## Proteins of outer membrane vesicles from Porphyromonas gingivalis strain OMI 1127 (84Pg1) (1 to 216 of 648)

Outer membrane vesicles released by the periodontal pathogen Porphyromonas gingivalis were isolated by filtration and ultracentrifugation of the medium from broth cultures of strain OMI 1127 (84Pg1). This strain carries a type Ib FimA fimbrillin. Vesicles carry many surface virulence factors, and the study examined how the fimbrial shaft protein FimA relates in amount to its accessory proteins FimC, FimD and FimE.

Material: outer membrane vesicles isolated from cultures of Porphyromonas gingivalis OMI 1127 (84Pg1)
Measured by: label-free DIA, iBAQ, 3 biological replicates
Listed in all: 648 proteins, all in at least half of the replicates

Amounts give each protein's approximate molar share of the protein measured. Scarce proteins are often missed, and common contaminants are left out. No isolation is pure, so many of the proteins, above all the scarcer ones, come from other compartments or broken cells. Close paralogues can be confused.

1. rgpA (Gingipain R1): 12%
2. NY149_07200 (PEGA domain-containing protein): 5.8%
3. NY149_00620 (T9SS type A sorting domain-containing protein): 5.5%
4. NY149_10545 (gingipain K): 5.1%
5. NY149_07335 (OmpA family protein): 4.9%
6. NY149_01140 (Mfa1 family fimbria major subunit): 4.7%
7. NY149_03225 (Peptidylarginine deiminase PPAD): 4.3%
8. NY149_07340 (OmpA family protein): 3.5%
9. NY149_03570 (SPOR domain-containing protein): 2.8%
10. NY149_00605 (Porin family protein): 2.4%
11. porV (Type IX secretion system outer membrane channel protein PorV): 2%
12. NY149_06955 (MotA/TolQ/ExbB proton channel family protein): 1.8%
13. NY149_01400 (M14 family zinc carboxypeptidase): 1.7%
14. NY149_09780 (Porin family protein): 1.2%
15. mfa2 (Fimbrial anchor subunit Mfa2): 1%
16. NY149_08855 (Leucine-rich repeat domain-containing protein): 1%
17. NY149_02090 (Transporter): 0.97%
18. NY149_01175 (TonB-dependent receptor): 0.95%
19. NY149_00610 (Lipoprotein): 0.94%
20. NY149_03260 (TonB-dependent receptor): 0.83%
21. fimA (Major fimbrium subunit FimA type Ib): 0.81%
22. hmuY' (HmuY): 0.81%
23. rgpB (Gingipain R2): 0.75%
24. NY149_07560 (TonB-dependent hemoglobin/transferrin/lactoferrin family receptor): 0.73%
25. NY149_00330 (DUF3575 domain-containing protein): 0.72%
26. NY149_11275 (Peptidase): 0.69%
27. NY149_08605 (Outer membrane protein beta-barrel domain-containing protein): 0.66%
28. NY149_08770 (Outer membrane protein beta-barrel domain-containing protein): 0.65%
29. NY149_07505 (T9SS type A sorting domain-containing protein): 0.64%
30. NY149_07930 (T9SS type A sorting domain-containing protein): 0.62%
31. NY149_03395 (Porin): 0.61%
32. NY149_05330 (DUF5020 family protein): 0.59%
33. NY149_04490 (DUF4827 family protein): 0.53%
34. NY149_00335 (DUF3868 domain-containing protein): 0.53%
35. NY149_00345 (Peptidyl-prolyl cis-trans isomerase): 0.53%
36. NY149_07280 (TonB-dependent receptor): 0.51%
37. mfa4 (Fimbrial protein): 0.5%
38. NY149_07005 (T9SS C-terminal target domain-containing protein): 0.46%
39. NY149_03425 (T9SS type A sorting domain-containing protein): 0.45%
40. omp28 (Outer membrane lipoprotein Omp28): 0.45%
41. NY149_01210 (OmpH family outer membrane protein): 0.42%
42. HBP35 (35 kDa hemin binding protein): 0.42%
43. NY149_03380 (Tetratricopeptide repeat protein): 0.42%
44. NY149_10355 (PGN_1808 family fimbria major subunit): 0.41%
45. NY149_10565 (Choice-of-anchor J domain-containing protein): 0.41%
46. NY149_01220 (Insulinase family protein): 0.4%
47. NY149_04450 (TlpA disulfide reductase family protein): 0.38%
48. NY149_00310 (T9SS type A sorting domain-containing protein): 0.37%
49. NY149_00300 (DUF6029 family protein): 0.36%
50. NY149_10920 (OmpA family protein): 0.34%
51. NY149_09590 (DUF3078 domain-containing protein): 0.33%
52. NY149_01150 (FimB/Mfa2 family fimbrial subunit): 0.32%
53. NY149_08215 (T9SS type A sorting domain-containing protein): 0.31%
54. NY149_02475 (C10 family peptidase): 0.31%
55. NY149_11365 (T9SS type A sorting domain-containing protein): 0.3%
56. NY149_08400 (Outer membrane protein): 0.3%
57. NY149_08995 (DUF1573 domain-containing protein): 0.3%
58. NY149_09655 (T9SS type A sorting domain-containing protein): 0.29%
59. NY149_07695 (DUF5666 domain-containing protein): 0.29%
60. NY149_07270 (Peptidyl-prolyl cis-trans isomerase): 0.29%
61. NY149_01330 (Outer membrane protein beta-barrel domain-containing protein): 0.27%
62. NY149_08220 (Dipeptidyl-peptidase): 0.26%
63. NY149_07275 (Peptidyl-prolyl cis-trans isomerase): 0.24%
64. NY149_04945 (Tetratricopeptide repeat protein): 0.23%
65. NY149_08395 (Tetratricopeptide repeat protein): 0.23%
66. NY149_09610 (Aminopeptidase): 0.22%
67. rnfG (Ion-translocating oxidoreductase complex subunit G): 0.22%
68. NY149_00295 (TlpA disulfide reductase family protein): 0.21%
69. secDF (Multifunctional fusion protein): 0.21%
70. NY149_00420 (Porin family protein): 0.21%
71. NY149_04600 (Flavodoxin): 0.21%
72. NY149_01655 (PDZ domain-containing protein): 0.2%
73. NY149_01205 (OmpH family outer membrane protein): 0.2%
74. porQ (Type IX secretion system protein PorQ): 0.2%
75. NY149_09420 (Lipoprotein): 0.19%
76. NY149_07460 (TonB-dependent receptor): 0.19%
77. NY149_03210 (Tetratricopeptide repeat protein): 0.18%
78. NY149_02110 (Outer membrane protein beta-barrel domain-containing protein): 0.18%
79. NY149_00575 (Outer membrane protein beta-barrel domain-containing protein): 0.18%
80. NY149_08380 (SurA N-terminal domain-containing protein): 0.17%
81. NY149_05050 (S9 family peptidase): 0.17%
82. NY149_04940 (T9SS type A sorting domain-containing protein): 0.16%
83. NY149_07765 (DegQ family serine endoprotease): 0.16%
84. porT (PorT protein): 0.15%
85. NY149_02125 (Lipocalin-like domain-containing protein): 0.15%
86. NY149_09975 (Alpha/beta fold hydrolase): 0.14%
87. gap (Glyceraldehyde-3-phosphate dehydrogenase): 0.14%
88. NY149_09825 (Outer membrane protein beta-barrel domain-containing protein): 0.14%
89. NY149_01185 (DUF6242 domain-containing protein): 0.14%
90. NY149_02015 (TonB-dependent receptor): 0.14%
91. NY149_10580 (DUF4270 family protein): 0.14%
92. NY149_11130 (TolC family protein): 0.14%
93. NY149_05040 (Outer membrane beta-barrel family protein): 0.14%
94. NY149_10325 (Uncharacterized protein): 0.14%
95. NY149_00475 (Protein FimE): 0.13%
96. NY149_10850 (Outer membrane beta-barrel protein): 0.13%
97. NY149_05530 (Alkaline phosphatase): 0.13%
98. NY149_01045 (M13 family metallopeptidase): 0.13%
99. NY149_08960 (OprO/OprP family phosphate-selective porin): 0.13%
100. NY149_07690 (T9SS type A sorting domain-containing protein): 0.13%
101. NY149_00505 (DUF3575 domain-containing protein): 0.12%
102. NY149_00625 (DUF3108 domain-containing protein): 0.12%
103. NY149_09645 (Uncharacterized protein): 0.12%
104. NY149_11075 (PCMD domain-containing protein): 0.12%
105. NY149_00490 (FimB/Mfa2 family fimbrial subunit): 0.11%
106. NY149_10905 (YtxH domain-containing protein): 0.11%
107. gdhA (Glutamate dehydrogenase): 0.11%
108. NY149_01440 (Lipoprotein): 0.11%
109. NY149_08835 (SIMPL domain-containing protein): 0.11%
110. NY149_06965 (Biopolymer transporter ExbD): 0.1%
111. NY149_07285 (META domain-containing protein): 0.1%
112. NY149_10670 (TonB-dependent receptor): 0.099%
113. mfa5 (Minor fimbrial subunit Mfa5): 0.099%
114. NY149_01930 (TolC family protein): 0.095%
115. NY149_01405 (Immunoreactive 23kD antigen PG66): 0.091%
116. NY149_05465 (Copper resistance protein NlpE N-terminal domain-containing protein): 0.091%
117. bamD (Outer membrane protein assembly factor BamD): 0.091%
118. NY149_10785 (Zinc-dependent metalloprotease): 0.089%
119. NY149_11080 (Porin family protein): 0.085%
120. NY149_11050 (Peptidoglycan hydrolase): 0.084%
121. NY149_01165 (Lipoprotein): 0.083%
122. NY149_07645 (SPOR domain-containing protein): 0.083%
123. NY149_06935 (Energy transducer TonB): 0.083%
124. NY149_08555 (DUF2807 domain-containing protein): 0.083%
125. NY149_03770 (Uncharacterized protein): 0.082%
126. NY149_03715 (Dipeptidase): 0.08%
127. NY149_10225 (TonB-dependent receptor): 0.079%
128. NY149_08445 (Polysaccharide biosynthesis/export family protein): 0.078%
129. NY149_08185 (S9 family peptidase): 0.078%
130. NY149_07045 (Dipeptidyl carboxypeptidase): 0.077%
131. NY149_02060 (S41 family peptidase): 0.075%
132. secY (Protein translocase subunit SecY): 0.073%
133. NY149_07210 (Dipeptidyl-peptidase 5): 0.071%
134. NY149_01200 (Outer membrane assembly protein YaeT): 0.071%
135. NY149_02235 (PorZ N-terminal beta-propeller domain-containing protein): 0.07%
136. NY149_03220 (Thiol protease/hemagglutinin PrtT): 0.069%
137. NY149_02230 (Aminopeptidase): 0.069%
138. secE (Protein translocase subunit SecE): 0.063%
139. NY149_08350 (Lysosomal dipeptide transporter MFSD1): 0.063%
140. NY149_00500 (DUF3868 domain-containing protein): 0.059%
141. gldN (Gliding motility protein GldN): 0.059%
142. porU (Type IX secretion system sortase PorU): 0.058%
143. NY149_06970 (Biopolymer transporter ExbD): 0.058%
144. NY149_00480 (Protein FimD): 0.057%
145. NY149_02460 (TonB-dependent receptor): 0.057%
146. NY149_00715 (DUF4831 family protein): 0.057%
147. NY149_08550 (DUF4878 domain-containing protein): 0.057%
148. NY149_00385 (TraB/GumN family protein): 0.056%
149. NY149_01765 (Thioredoxin family protein): 0.056%
150. acpP (Acyl carrier protein): 0.056%
151. NY149_08000 (TolC family protein): 0.052%
152. NY149_10925 (Dihydroorotate dehydrogenase-like protein): 0.052%
153. ftn (Ferritin): 0.052%
154. NY149_09325 (SUMF1/EgtB/PvdO family nonheme iron enzyme): 0.051%
155. NY149_00485 (Fimbrial protein): 0.051%
156. NY149_01570 (Thioredoxin domain-containing protein): 0.05%
157. NY149_11270 (M48 family metallopeptidase): 0.05%
158. NY149_09490 (Lipoprotein): 0.05%
159. NY149_04075 (Peptidase M3A/M3B catalytic domain-containing protein): 0.049%
160. NY149_08815 (LemA family protein): 0.049%
161. NY149_01935 (Efflux RND transporter periplasmic adaptor subunit): 0.049%
162. NY149_01190 (Outer membrane beta-barrel protein): 0.048%
163. NY149_08580 (Peptidylprolyl isomerase): 0.048%
164. nqrB (Na(+)-translocating NADH-quinone reductase subunit B): 0.046%
165. NY149_02020 (Tetratricopeptide repeat protein): 0.045%
166. rnfE (Ion-translocating oxidoreductase complex subunit E): 0.045%
167. rsxC (Ion-translocating oxidoreductase complex subunit C): 0.045%
168. NY149_07860 (Lamin tail domain-containing protein): 0.044%
169. rnfD (Ion-translocating oxidoreductase complex subunit D): 0.042%
170. secG (Protein-export membrane protein SecG): 0.042%
171. NY149_00425 (Nucleobase:cation symporter-2 family protein): 0.04%
172. NY149_00630 (T9SS type A sorting domain-containing protein): 0.039%
173. tpx (Thiol peroxidase): 0.038%
174. NY149_05395 (5'-nucleotidase, lipoprotein e(P4) family): 0.037%
175. NY149_08805 (Porin): 0.036%
176. NY149_09935 (YitT family protein): 0.036%
177. NY149_04335 (S41 family peptidase): 0.035%
178. NY149_03740 (DUF3298 domain-containing protein): 0.035%
179. NY149_01365 (Transglutaminase domain-containing protein): 0.035%
180. NY149_05125 (DUF4252 domain-containing protein): 0.035%
181. NY149_08560 (DUF2807 domain-containing protein): 0.035%
182. NY149_05300 (ABC transporter permease): 0.035%
183. NY149_04865 (MlaD family protein): 0.033%
184. NY149_03760 (DUF3078 domain-containing protein): 0.033%
185. NY149_03485 (S9 family peptidase): 0.032%
186. NY149_03655 (Choice-of-anchor J domain-containing protein): 0.032%
187. NY149_03845 (Dipeptidyl-peptidase): 0.031%
188. NY149_01335 (Outer membrane protein beta-barrel domain-containing protein): 0.031%
189. nqrC (Na(+)-translocating NADH-quinone reductase subunit C): 0.031%
190. NY149_02195 (OadG family transporter subunit): 0.03%
191. NY149_02960 (Outer membrane beta-barrel family protein): 0.03%
192. NY149_05250 (DUF4292 domain-containing protein): 0.03%
193. lptE (LPS assembly lipoprotein LptE): 0.029%
194. NY149_07700 (C25 family cysteine peptidase): 0.028%
195. NY149_04080 (peptidylprolyl isomerase): 0.026%
196. NY149_07475 (Gfo/Idh/MocA family oxidoreductase): 0.026%
197. NY149_07605 (Biopolymer transporter ExbD): 0.026%
198. NY149_08020 (TonB-dependent receptor): 0.025%
199. NY149_08015 (OmpH family outer membrane protein): 0.024%
200. rplL (Large ribosomal subunit protein bL12): 0.024%
201. NY149_09405 (Prolyl oligopeptidase family serine peptidase): 0.023%
202. NY149_11225 (DUF4837 family protein): 0.022%
203. NY149_00415 (LysM peptidoglycan-binding domain-containing protein): 0.022%
204. NY149_11110 (DNA starvation/stationary phase protection protein): 0.022%
205. NY149_04985 (DUF4876 domain-containing protein): 0.022%
206. NY149_01420 (Right-handed parallel beta-helix repeat-containing protein): 0.021%
207. NY149_11425 (TPR domain protein): 0.02%
208. NY149_09940 (DedA family protein): 0.02%
209. NY149_03365 (DUF3256 family protein): 0.02%
210. nqrA (Na(+)-translocating NADH-quinone reductase subunit A): 0.02%
211. NY149_01110 (5'-nucleotidase C-terminal domain-containing protein): 0.02%
212. NY149_02130 (LolA-like putative outer membrane lipoprotein chaperone): 0.02%
213. NY149_08285 (Family 10 glycosylhydrolase): 0.02%
214. NY149_08990 (DUF1573 domain-containing protein): 0.02%
215. NY149_09130 (Phage tail protein): 0.019%
216. NY149_00375 (M28 family peptidase): 0.019%

Arg-gingipain leads the list and Lys-gingipain is also near the top. Peptidylarginine deiminase and a T9SS sorting-domain protein are also among the top proteins, and all of these are cargo of the type IX secretion system. Heme acquisition proteins such as HmuY, the 35 kDa hemin-binding protein and a TonB-dependent hemoglobin/transferrin receptor also appear among the abundant proteins. In this strain the minor fimbrial subunit Mfa1 ranks well above the type Ib FimA shaft protein.